## LRRK1 (Leucine-rich repeat serine/threonine-protein kinase 1) in Homo sapiens

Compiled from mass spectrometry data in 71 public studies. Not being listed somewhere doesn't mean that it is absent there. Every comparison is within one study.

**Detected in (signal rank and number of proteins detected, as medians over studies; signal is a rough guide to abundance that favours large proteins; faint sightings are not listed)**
  A2780 cells: rank 730 of 7600 (2 studies, 560 to 910)
  MEG-01 cells: rank 1000 of 7300 (2 studies, 990 to 1000)
  KM12C cells: rank 1100 of 6800 (1 study)
  lymphoma cell lines: rank 1400 of 9100 (1 study)
  SW1463 cells: rank 1300 of 8600 (1 study)
  KM12SM cells: rank 1400 of 6700 (1 study)
  A431 cells: rank 1600 of 8000 (2 studies, 790 to 2400)
  MM.1S cells: rank 1600 of 6900 (4 studies, 800 to 3500)
  carotid atherosclerotic plaque: rank 1400 of 4400 (1 study)
  ovarian tumor: rank 1900 of 8900 (1 study)
  OPM-2 cells: rank 1900 of 8100 (1 study)
  patient-derived tumoroids: rank 1900 of 6600 (1 study)
  NCI-H292 cells: rank 2000 of 6000 (1 study)
  LP-1 cells: rank 2500 of 8100 (1 study)
  monocyte-derived mature dendritic cells: rank 1800 of 3900 (1 study)
  iPSC-derived endothelial cells: rank 2400 of 6700 (1 study)
  primary hepatocytes: rank 2200 of 5400 (2 studies, 1600 to 2700)
  iPSC-derived astrocytes: rank 2500 of 6900 (2 studies, 1500 to 3500)
  iPSC-derived microglia: rank 2500 of 6700 (2 studies, 2200 to 2800)
  head and neck squamous cell carcinoma tumor: rank 2900 of 9200 (1 study)
  cerebral organoids: rank 2500 of 6800 (2 studies, 1100 to 3900)
  vertebra bone marrow: rank 2300 of 5400 (1 study)
  NCI-H1975 cells: rank 2800 of 7900 (1 study)
  iPSC-derived macrophages: rank 2300 of 5300 (1 study)
  OCI-Ly1 cells: rank 2800 of 7900 (1 study)
  bone marrow mesenchymal stromal cells: rank 2300 of 4800 (2 studies, 1300 to 3300)
  HFF-1 cells: rank 1900 of 3100 (1 study)
  monocyte-derived macrophages: rank 2800 of 6300 (2 studies, 1800 to 3800)
  mature monocyte-derived dendritic cells (Homo sapiens with human herpesvirus 2): rank 2300 of 3800 (1 study)
  bone marrow plasma cells: rank 2800 of 5900 (1 study)
  LPS141 cells: rank 3400 of 8200 (1 study)
  HBEC3-KT cells: rank 2600 of 4600 (1 study)
  blood neutrophils: rank 2500 of 4300 (3 studies, 1200 to 2900)
  monocyte-derived mature dendritic cells (Homo sapiens with Human alphaherpesvirus 1): rank 2500 of 3900 (1 study)
  Jurkat cells: rank 3400 of 7500 (3 studies, 440 to 3800)
  mature monocyte-derived dendritic cells (Homo sapiens with human herpesvirus 1): rank 2500 of 3800 (1 study)
  pelvis bone marrow: rank 3000 of 5500 (1 study)
  DLD-1 cells: rank 2500 of 3800 (1 study)
  Ramos cells: rank 3400 of 6700 (2 studies, 3300 to 3400)
  monocyte-derived mature dendritic cells (Homo sapiens with Human alphaherpesvirus 2): rank 2600 of 3900 (1 study)
  mature monocyte-derived dendritic cells: rank 2600 of 3800 (1 study)
  HUVEC: rank 3300 of 6000 (1 study)
  NCI-H2030 cells: rank 3800 of 7900 (1 study)
  vertebra: rank 3400 of 5700 (1 study)
  hepatic stellate cells: rank 3600 of 6400 (1 study)
  OECM-1 cells: rank 3800 of 6700 (1 study)
  BLM cells: rank 4100 of 7700 (1 study)
  choroid plexus organoids: rank 3700 of 6300 (1 study)
  T-REx-293 cells: rank 3500 of 5200 (1 study)
  pelvis: rank 3800 of 5400 (1 study)
  synovial fibroblasts: rank 4000 of 6000 (1 study)
  liver metastasis: rank 4500 of 7000 (1 study)
  HMy2.C1R cells: rank 4800 of 7700 (1 study)
  D283 Med cells: rank 5400 of 9600 (1 study)
  SK-MEL-2 cells: rank 4500 of 6600 (1 study)
  prefrontal cortex: rank 6000 of 8500 (1 study)

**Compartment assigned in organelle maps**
  cytosol: NCI-H2009 cells, SGBS preadipocytes

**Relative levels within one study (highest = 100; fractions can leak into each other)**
  SK-MEL-3 cells 100, G-361 cells 100, RPMI-7951 cells 45, A375 cells 37, down to SK-MEL-1 cells 26
  COG-LL-356h cells 100, COG-LL-394h cells 92, MN-60 cells 90, CCRF-SB cells 88, down to Jurkat cells 19
  A431 cells 100, NCI-H1975 cells 79, K562 cells 66, LPS141 cells 54, down to SK-MEL-147 cells 19

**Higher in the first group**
  p53 signature vs FOXJ1-negative epithelium — laser-microdissected epithelial cells from human fallopian tube lesions and high-grade serous carcinoma — 1.7x (n=5)
  serum starvation (0.01% FBS, 1 day) vs complete medium — proliferative early-passage human IMR90 lung fibroblasts — 1.8x (n=3)
  IFNγ plus LPS (48 h) vs untreated — macrophages differentiated from human induced pluripotent stem cells — quantified only in M1 IFNγ+LPS (n=3)
  IFNγ plus LPS vs IL-4 (48 h) — macrophages differentiated from human induced pluripotent stem cells — quantified only in M1 IFNγ+LPS (n=3)
  PRLX-93936 (500 nM, 10 h) vs DMSO — human PANC-1 pancreatic cancer cells — 2.5x (n=3)
  signet ring carcinoma cells vs non-cancerous epithelial cells — laser-microdissected cells from formalin-fixed prostate tissue of a patient with signet ring cell carcinoma — 3.1x (n=3)
  differentiation for 10 days vs undifferentiated, wild type — human SH-SY5Y neuroblastoma cells — 1.6x (n=3)
  10-fold excess cysteine vs complete medium (24 h) — human SKBR3 cells — 1.9x (n=3)
  40 nM bis-HTE-dd-cGAMP for 18 h vs untreated — human THP-1 monocytic cells — 2.1x (n=4)
  0.5 mM glyoxal (48 h) vs untreated — primary human umbilical vein endothelial cells (HUVEC) — 1.8x (n=4)
  1 mM glyoxal (48 h) vs untreated — primary human umbilical vein endothelial cells (HUVEC) — 2.2x (n=4)
  1 mM glyoxal (48 h) vs untreated — primary human umbilical vein endothelial cells (HUVEC) cultured in vitro — 1.9x (n=4)

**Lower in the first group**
  14 days of differentiation (PBS) vs undifferentiated — human neural stem cells differentiated in culture for 14 days vs human neural stem cells in culture — 2.1x (n=3)
  40 µM berberine vs DMSO control — human HCT116 colon cancer cells — quantified only in control (n=3, technical repeats)
  10 nM R1881 vs ethanol vehicle — human LNCaP cells grown in charcoal-stripped serum medium — 1.5x (n=3)
  M1 macrophages vs monocytes — monocyte-derived myeloid cells from healthy human blood donors vs monocytes from healthy human blood donors — 4.2x (n=3)
  M2 macrophages vs monocytes — monocyte-derived myeloid cells from healthy human blood donors vs monocytes from healthy human blood donors — 5.7x (n=3)
  CAF-induced MDSC vs immature dendritic cells — monocyte-derived myeloid cells from healthy human blood donors — 10x (n=3)
  reconditioning with whole blood vs decellularized — tissue-engineered human veins — 1.4x (n=15)

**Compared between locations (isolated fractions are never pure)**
  fibroblast-like synoviocytes vs mesenchymal stromal cells — Homo sapiens — 1.9x lower (n=5)

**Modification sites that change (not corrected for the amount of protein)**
  S1064 phosphorylation (Q38SD2): 30 min anti-IgM stimulation vs unstimulated, both with DMSO solvent — human BL-2 Burkitt lymphoma cells — 3.5x higher (n=2)
  S249 phosphorylation (Q38SD2): 30 min anti-IgM stimulation vs unstimulated, both with DMSO solvent — human BL-2 Burkitt lymphoma cells — 2.5x higher (n=2)
  S42 phosphorylation (Q38SD2): 30 min anti-IgM stimulation vs unstimulated, both with DMSO solvent — human BL-2 Burkitt lymphoma cells — 2.4x higher (n=2)